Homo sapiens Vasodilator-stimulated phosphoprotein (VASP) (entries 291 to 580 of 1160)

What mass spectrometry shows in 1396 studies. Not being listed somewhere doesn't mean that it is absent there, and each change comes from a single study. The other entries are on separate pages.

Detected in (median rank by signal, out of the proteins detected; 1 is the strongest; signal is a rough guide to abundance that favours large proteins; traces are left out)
ARPE-19 cells: rank 1100 of 6600 (2 studies, 780 to 1300)
glomeruli: rank 810 of 3800 (2 studies, 410 to 1200)
BT40 cells: rank 890 of 4600 (1 study)
colon mucosa: rank 800 of 3700 (4 studies, 440 to 930)
infrarenal aorta: rank 630 of 2300 (1 study)
urothelial cells (Homo sapiens with BK polyomavirus): rank 1100 of 7500 (1 study)
Caki-1 cells: rank 630 of 2300 (2 studies, 610 to 650)
peripheral blood leukemia cells: rank 990 of 5600 (3 studies, 920 to 1000)
pelvis bone marrow: rank 980 of 5500 (1 study)
distal colon: rank 520 of 1600 (1 study)
LX-2 cells: rank 1100 of 7300 (2 studies, 780 to 1500)
MRC-5 cells: rank 790 of 3500 (3 studies, 350 to 860)
AGS cells: rank 970 of 5300 (3 studies, 920 to 1400)
pancreatic ductal adenocarcinoma cells: rank 510 of 1400 (1 study)
NB4 cells: rank 940 of 4900 (2 studies, 720 to 1200)
HK-2 cells: rank 910 of 4600 (2 studies, 870 to 950)
menstrual blood-derived mesenchymal stem cells: rank 480 of 1300 (1 study)
dermal fibroblasts: rank 990 of 5300 (10 studies, middle half 630 to 1500)
alveoli: rank 500 of 1400 (1 study)
SKOV3-IP1 cells: rank 1100 of 6300 (1 study)
A549 cells (Homo sapiens with Severe acute respiratory syndrome coronavirus 2): rank 870 of 4100 (4 studies, 480 to 1800)
lymphoma cell lines: rank 1300 of 9100 (1 study)
iPSC-derived cardiomyocyte differentiation culture: rank 900 of 4400 (1 study)
AML blasts: rank 1000 of 5800 (2 studies, 630 to 1400)
intestine: rank 660 of 2400 (2 studies, 640 to 680)
HBEC3-KT cells: rank 930 of 4600 (1 study)
KMS-34 cells: rank 930 of 4700 (1 study)
SCC61 cells: rank 790 of 3300 (1 study)
ChiPS4 cells: rank 850 of 3900 (1 study)
N/TERT keratinocytes: rank 940 of 4700 (1 study)
gastric tumor tissue immune cells: rank 560 of 1600 (1 study)
A549 cells (Homo sapiens with Influenza B virus): rank 1000 of 5300 (1 study)
skull: rank 900 of 4200 (2 studies, 880 to 910)
peripheral blood AML blasts: rank 1000 of 5500 (1 study)
U2OS cells: rank 1000 of 5400 (17 studies, middle half 820 to 1500)
C-28/I2 cells: rank 860 of 3800 (1 study)
ERα-CALUX cells: rank 960 of 4700 (1 study)
PANC-1 and stellate cell co-culture: rank 650 of 2200 (1 study)
MDA-MB-231 cells: rank 940 of 4500 (37 studies, middle half 710 to 1200)
A549-ACE2 cells: rank 1100 of 5700 (3 studies, 1000 to 2200)
fibroblasts: rank 1100 of 5700 (6 studies, 680 to 2300)
AML cells: rank 1100 of 5800 (4 studies, 590 to 2000)
pelvis: rank 1000 of 5400 (1 study)
ileum: rank 840 of 3500 (1 study)
U-87 MG cells: rank 1200 of 7400 (3 studies, 1100 to 2100)
drain fluid: rank 540 of 1500 (1 study)
ECRF24 cells: rank 820 of 3300 (1 study)
carotid artery: rank 660 of 2200 (1 study)
blood plasma: rank 400 of 780 (4 studies, 330 to 580)
cerebral thrombus: rank 330 of 530 (1 study)
A549 cells (Homo sapiens with Human adenovirus C serotype 5): rank 1100 of 5600 (1 study)
LS1034 cells: rank 1300 of 7900 (1 study)
LS174T cells: rank 1000 of 4700 (2 studies, 680 to 1300)
SK-HEP-1 cells: rank 870 of 3600 (1 study)
breast tumor: rank 830 of 3200 (9 studies, middle half 690 to 1400)
lung alveoli: rank 600 of 1700 (1 study)
left atrium: rank 1100 of 5300 (1 study)
urinary bladder: rank 810 of 3100 (2 studies, 800 to 810)
HPAC cells: rank 680 of 2200 (2 studies, 520 to 850)
HFFF-TERT fibroblasts (Homo sapiens with Human betaherpesvirus 5): rank 1200 of 7000 (2 studies, 1000 to 1400)
gastric cancer cell lines: rank 1300 of 7500 (1 study)
saliva: rank 410 of 810 (6 studies, 250 to 560)
HPDE cells: rank 740 of 2500 (1 study)
1BR3-hTERT cells: rank 1300 of 7400 (1 study)
Caki-2 cells: rank 840 of 3300 (1 study)
circulating osteoprogenitor cells: rank 780 of 2900 (1 study)
HaCaT cells (Homo sapiens with Human alphaherpesvirus 1): rank 1100 of 5800 (1 study)
ML-2 cells: rank 1100 of 5800 (1 study)
esophagus: rank 1000 of 4600 (4 studies, 570 to 1200)
renal proximal tubular epithelial cells: rank 1300 of 7500 (1 study)
HPAF-II cells: rank 770 of 2700 (3 studies, 420 to 1300)
cholangiocytes: rank 1300 of 7500 (1 study)
lung microvascular endothelial cells: rank 1000 of 4600 (1 study)
SK-MEL-2 cells: rank 1200 of 6600 (1 study)
SW620 cells: rank 1000 of 5000 (6 studies, 740 to 2600)
iPSC-derived myoblasts: rank 1100 of 5700 (1 study)
WaGa cells (Homo sapiens with Merkel cell polyomavirus): rank 960 of 4200 (1 study)
AC16 cells: rank 1200 of 6500 (2 studies, 980 to 1400)
coronary artery: rank 440 of 880 (1 study)
embryonic stem cells: rank 1200 of 7100 (6 studies, 860 to 2500)
glioblastoma cells: rank 1200 of 6400 (5 studies, 850 to 1900)
HFFF2 cells (Homo sapiens with Human betaherpesvirus 5): rank 1200 of 6800 (1 study)
pericytes (Homo sapiens with Severe acute respiratory syndrome coronavirus 2): rank 1200 of 6500 (1 study)
SUM159PT cells: rank 1100 of 5600 (5 studies, 820 to 1600)
enteroids: rank 1200 of 6300 (1 study)
A549-ACE2 cells (Homo sapiens with Severe acute respiratory syndrome coronavirus 2): rank 1100 of 5700 (3 studies, 950 to 2200)
LM2 cells: rank 1300 of 7400 (1 study)
umbilical artery: rank 340 of 500 (1 study)
liver spheroids: rank 910 of 3700 (2 studies, 730 to 1100)
sputum: rank 470 of 960 (3 studies, 170 to 540)
placental villi (Homo sapiens with Zika virus): rank 860 of 3200 (1 study)
alveolar type 2 epithelial cells: rank 770 of 2600 (1 study)
pericytes (Homo sapiens with Human immunodeficiency virus 1 with Severe acute respiratory syndrome coronavirus 2): rank 1200 of 6500 (1 study)
renal proximal tubular epithelial cells (Homo sapiens with BK polyomavirus): rank 1300 of 7500 (1 study)
aortic smooth muscle cells: rank 1100 of 5300 (1 study)
breast cell lines: rank 740 of 2300 (1 study)
EBC-1 cells: rank 1100 of 5000 (2 studies, 950 to 1200)
prostate tumor orthograft (Homo sapiens with Mus musculus): rank 830 of 3000 (1 study)
choroid plexus organoids: rank 1200 of 6300 (1 study)
chronic lymphocytic leukemia cells: rank 950 of 3800 (3 studies, 870 to 1600)
colon cancer cells: rank 1200 of 6100 (1 study)
CFPAC-1 cells: rank 720 of 2200 (2 studies, 630 to 800)
MDA-MB-468 cells: rank 1200 of 5600 (5 studies, 950 to 1200)
skin tumor: rank 1200 of 6500 (1 study)
NCI-H1650 cells: rank 900 of 3300 (1 study)
embryoid bodies: rank 1300 of 7200 (1 study)
terminal ileum: rank 600 of 1500 (1 study)
A549-ACE2 cells (Homo sapiens with Severe acute respiratory syndrome-related coronavirus): rank 1200 of 5700 (1 study)
SW1710 cells: rank 780 of 2500 (1 study)
HCC1937 cells: rank 1000 of 4100 (1 study)
SUIT-2 cells: rank 750 of 2300 (2 studies, 630 to 860)
hepatocyte-like cells: rank 900 of 3300 (1 study)
PSN1 cells: rank 1500 of 8900 (1 study)
pancreatic β-like cell spheroids: rank 760 of 2400 (1 study)
medulloblastoma tumor: rank 1400 of 8300 (1 study)
CD34+ bone marrow cells: rank 1000 of 4100 (1 study)
A2780 cells: rank 1200 of 6100 (4 studies, 410 to 2500)
QH cells: rank 940 of 3500 (1 study)
colorectal cancer organoids: rank 1200 of 6200 (3 studies, 440 to 1300)
3D intestinal model: rank 520 of 1100 (1 study)
olfactory neuroepithelial cells: rank 860 of 2900 (1 study)
KM12L4a cells: rank 1200 of 5600 (1 study)
placental villi: rank 900 of 3200 (1 study)
trophoblast stem cells: rank 1200 of 5200 (2 studies, 710 to 1600)
vertebra bone marrow: rank 1200 of 5400 (1 study)
right atrium: rank 1200 of 5200 (2 studies, 930 to 1400)
blood serum: rank 580 of 1300 (1 study)
OSU-CLL cells: rank 470 of 840 (1 study)
CuFi-5 cells: rank 970 of 3700 (1 study)
Mono-Mac-6 cells: rank 1200 of 6000 (1 study)
Hs 766T cells: rank 790 of 2400 (2 studies, 610 to 960)
skin mast cells: rank 870 of 2900 (1 study)
RD cells (Homo sapiens with Enterovirus A71): rank 830 of 2600 (1 study)
jejunal enterocytes: rank 1300 of 6200 (1 study)
articular chondrocytes: rank 1400 of 7200 (1 study)
SQ20B cells: rank 930 of 3200 (1 study)
dermis: rank 820 of 2500 (2 studies, 620 to 1000)
NCI-H23 cells: rank 1200 of 5400 (2 studies, 910 to 1500)
colon goblet cells: rank 1400 of 6800 (1 study)
ovarian tumor: rank 1400 of 7300 (3 studies, 960 to 2100)
skull bone marrow: rank 1100 of 4300 (1 study)
astrocytes: rank 1000 of 4000 (3 studies, 480 to 1400)
Panc-1 cells: rank 1200 of 5300 (7 studies, 770 to 1900)
fibroblastic foci: rank 740 of 2000 (2 studies, 730 to 740)
bone marrow mesenchymal progenitor cells: rank 970 of 3500 (1 study)
pericytes: rank 1300 of 6500 (1 study)
HSB-2 cells: rank 960 of 3300 (1 study)
MOLM-13 cells: rank 1200 of 4800 (4 studies, 560 to 1600)
A549-hACE2 cells: rank 1400 of 6700 (1 study)
ACHN cells: rank 980 of 3400 (1 study)
synovial fibroblasts: rank 1100 of 4100 (2 studies, 620 to 1500)
tear fluid: rank 870 of 2700 (4 studies, 670 to 1800)
iPSC-derived astrocytes (Homo sapiens with JC polyomavirus): rank 1500 of 7600 (1 study)
A375 cells: rank 1300 of 5800 (15 studies, middle half 1000 to 1500)
skin organoid epidermis: rank 1400 of 7100 (1 study)
92-1 cells: rank 910 of 2900 (1 study)
Tig120 fibroblasts: rank 990 of 3500 (1 study)
ovarian carcinoma: rank 1100 of 4400 (1 study)
A549-hACE2 cells (Homo sapiens with Severe acute respiratory syndrome coronavirus 2): rank 1400 of 6700 (1 study)
WPMY-1 cells: rank 940 of 3100 (1 study)
ascending colon: rank 810 of 2300 (1 study)
skeletal muscle myotubes: rank 1000 of 3400 (2 studies, 600 to 1400)
adipose-derived stem cells: rank 950 of 3100 (1 study)
mitral valve: rank 940 of 3000 (1 study)
SK-N-SH cells (Homo sapiens with Severe acute respiratory syndrome coronavirus 2): rank 1200 of 4600 (1 study)
PC-3 cells: rank 1400 of 6400 (9 studies, middle half 1100 to 1900)
SK-BR-3 cells: rank 1300 of 5700 (2 studies, 1000 to 1600)
SK-OV-3 cells: rank 1100 of 3900 (5 studies, 430 to 1300)
SW1463 cells: rank 1600 of 8600 (1 study)
T24 cells: rank 1100 of 4400 (4 studies, 890 to 1200)
3D bone model: rank 1000 of 3300 (1 study)
SIG-M5 cells: rank 1300 of 5800 (1 study)
HPNE cells: rank 1200 of 4900 (1 study)
MKL-1 cells (Homo sapiens with Merkel cell polyomavirus): rank 1100 of 3900 (1 study)
JSQ-3 cells: rank 1000 of 3300 (1 study)
cartilage chondrocytes: rank 970 of 3100 (1 study)
gastric tumor stroma: rank 690 of 1500 (1 study)
Ewing sarcoma cells: rank 1500 of 7300 (1 study)
Caco-2 cells: rank 1200 of 4900 (6 studies, 680 to 2800)
pancreatic tumor stroma: rank 770 of 1900 (1 study)
pancreas: rank 1400 of 6300 (2 studies, 960 to 1800)
MelJuSo cells: rank 1200 of 5000 (2 studies)
22Rv1 cells: rank 1300 of 5100 (7 studies, 370 to 3900)
umbilical vein endothelial cells: rank 1100 of 4100 (6 studies, 720 to 1400)
GP2d cells: rank 1400 of 6200 (1 study)
cultured cancer cells: rank 1600 of 8300 (1 study)
SNU-387 cells: rank 1400 of 6300 (2 studies, 1000 to 1800)
MCF-7 cells: rank 1200 of 4600 (33 studies, middle half 920 to 1500)
OCI-Ly1 cells: rank 1600 of 7900 (1 study)
H441 cells: rank 1600 of 7600 (3 studies, 1000 to 1600)
honeycomb cyst airway: rank 1100 of 3500 (1 study)
DLD-1 cells: rank 1100 of 3800 (9 studies, middle half 990 to 1500)
HFF-1 cells (Homo sapiens with Human betaherpesvirus 5): rank 1300 of 5100 (1 study)
osteosarcoma cells: rank 1500 of 7100 (1 study)
organotypic epidermis: rank 1500 of 6700 (1 study)
1321N1 cells: rank 1900 of 11000 (1 study)
myotubes: rank 900 of 2500 (3 studies, 580 to 1400)
AC16 cells (Homo sapiens with Severe acute respiratory syndrome coronavirus 2): rank 1200 of 4400 (1 study)
H1944 cells: rank 940 of 2700 (1 study)
HGEK-16 gingival keratinocytes (Homo sapiens with Aggregatibacter aphrophilus with Aggregatibacter actinomycetemcomitans): rank 1000 of 3300 (1 study)
PeTa cells: rank 1100 of 3700 (1 study)
iPSC-derived cardiomyocytes: rank 1200 of 4600 (8 studies, middle half 1200 to 1600)
HCC38 cells: rank 560 of 960 (1 study)
MM6 cells: rank 1400 of 5900 (1 study)
SaOS-2 cells: rank 1500 of 7000 (1 study)
HGEK-16 gingival keratinocytes (Homo sapiens with Aggregatibacter aphrophilus): rank 1100 of 3300 (1 study)
451Lu cells: rank 1200 of 4000 (1 study)
HCT116 cells: rank 1300 of 5100 (32 studies, middle half 1100 to 1600)
glomerulus: rank 790 of 1800 (4 studies, 570 to 1100)
Caco-2 cells (Homo sapiens with Severe acute respiratory syndrome coronavirus 2): rank 1300 of 5100 (4 studies, 630 to 2600)
CD4+ CAR-T cells: rank 1300 of 5100 (1 study)
A375R cells: rank 1400 of 5600 (1 study)
MO3.13 cells: rank 800 of 1800 (4 studies, 550 to 1100)
iPS cells: rank 1100 of 3400 (5 studies, 730 to 1600)
RD cells: rank 1600 of 7700 (2 studies, 1500 to 1700)
prostate: rank 930 of 2500 (4 studies, 220 to 2900)
meibomian gland carcinoma cells: rank 1100 of 3800 (1 study)
MKN cells: rank 880 of 2200 (1 study)
Huh1 cells: rank 1400 of 5900 (2 studies, 1200 to 1700)
teratoma: rank 1100 of 3400 (1 study)
PNT1A cells: rank 1400 of 5300 (1 study)
DKFZ-BT40 cells: rank 1400 of 5600 (1 study)
mature scar: rank 700 of 1400 (1 study)
adipose tissue mast cells: rank 1000 of 3000 (1 study)
thyroid gland: rank 1200 of 4000 (3 studies, 740 to 1300)
midbrain organoids: rank 1500 of 6300 (1 study)
MCF10A cells: rank 1100 of 3400 (11 studies, middle half 800 to 1400)
ocular surface: rank 760 of 1600 (1 study)
Patu-T cells: rank 1000 of 2800 (1 study)
MDA-MB-231-LM2 cells: rank 1400 of 5600 (1 study)
HepG2 cells: rank 1500 of 5800 (21 studies, middle half 1100 to 2200)
HGEK-16 gingival keratinocytes (Homo sapiens with Aggregatibacter actinomycetemcomitans): rank 1100 of 3300 (1 study)
bile duct: rank 1300 of 4600 (1 study)
TT cells: rank 1700 of 8100 (1 study)
Huh7 cells (Homo sapiens with Poliovirus): rank 810 of 1800 (1 study)
MOLT-16 cells: rank 1100 of 3400 (1 study)
patient-derived tumoroids: rank 1600 of 6600 (1 study)
HMC3 cells: rank 1700 of 8100 (2 studies, 1600 to 1900)
Huh7 cells (Homo sapiens with Zika virus): rank 820 of 1800 (1 study)
SEM cells: rank 1800 of 8100 (1 study)
skeletal muscle fibers: rank 830 of 1800 (2 studies, 260 to 1400)
SCC13 cells: rank 1300 of 4400 (1 study)
trophectoderm stem cells: rank 1100 of 3000 (1 study)
U251 cells: rank 1400 of 5400 (3 studies, 1300 to 1500)
endometrial stromal cells: rank 700 of 1300 (1 study)
BeWo b30 cells: rank 1200 of 4000 (1 study)
gastric tumor tissue: rank 760 of 1500 (1 study)
143B cells: rank 1300 of 4500 (1 study)
DU145 cells: rank 1600 of 6200 (2 studies, 1400 to 1800)
UPMM2 cells: rank 1100 of 3000 (1 study)
MEL202 R625G-DEG cells: rank 1800 of 7900 (1 study)
H4 neuroglioma cells: rank 1200 of 3500 (1 study)
HL-60 cells: rank 1400 of 4600 (6 studies, 400 to 1600)
HFFF-TERT fibroblasts (Homo sapiens with human cytomegalovirus): rank 1500 of 5800 (1 study)
dental plaque (microbial community with Homo sapiens): rank 1000 of 2500 (1 study)
motor cortex: rank 1100 of 3000 (1 study)
epidermis of skin equivalent: rank 1200 of 3700 (1 study)
OE33 cells: rank 1400 of 4600 (2 studies, 1200 to 1500)
HGEK-16 gingival keratinocytes: rank 1100 of 3100 (1 study)
ES-2 cells: rank 1400 of 4800 (1 study)
stem cell-derived islets: rank 1400 of 4700 (1 study)
SGBS preadipocytes: rank 1100 of 2600 (1 study)
pancreatic stellate cells: rank 1100 of 2600 (2 studies, 350 to 1800)
NCI-H929 cells: rank 1900 of 8500 (1 study)
subcutaneous adipose tissue: rank 1300 of 3900 (3 studies, 1100 to 1600)
jejunal mucosa: rank 1700 of 6400 (1 study)
H460 cells: rank 1400 of 4800 (2 studies, 1200 to 1700)
SK-MEL-28 cells: rank 1700 of 7000 (2 studies, 1300 to 2200)
pancreatic neuroendocrine neoplasm: rank 1700 of 7000 (1 study)
epidermis: rank 1000 of 2300 (3 studies, 880 to 1300)
PL45 cells: rank 1000 of 2500 (1 study)
BT-549 cells: rank 1600 of 5900 (4 studies, 1400 to 2100)
Hep3B2.1-7 cells: rank 1700 of 6600 (1 study)
H226 cells: rank 1200 of 3100 (1 study)
iPSC-derived astrocytes: rank 1700 of 6800 (4 studies, 280 to 3700)
temporal artery: rank 1400 of 4200 (1 study)
intervertebral disc (Homo sapiens with Mycobacterium tuberculosis): rank 790 of 1400 (1 study)
CCRF-CEM cells: rank 1300 of 3600 (1 study)
NT2-D1 cells: rank 1500 of 4800 (1 study)
medulloblastoma: rank 1900 of 7700 (2 studies, 1400 to 2400)
bone marrow stromal stem cells: rank 1300 of 3700 (1 study)
testicular peritubular cells: rank 1100 of 2600 (2 studies, 730 to 1400)
glioma stem cells: rank 1800 of 7000 (3 studies, 1700 to 2000)
UPMD2 cells: rank 1200 of 3200 (1 study)
NT2 cells: rank 1700 of 6100 (2 studies, 900 to 2500)
oral squamous cell carcinoma tissue: rank 890 of 1700 (1 study)
JeKo-1 cells: rank 1600 of 5500 (1 study)
prostate cancer cells: rank 1800 of 7100 (3 studies, 970 to 4100)
kidney tubules: rank 1500 of 5000 (1 study)
NUGC cells: rank 1000 of 2200 (1 study)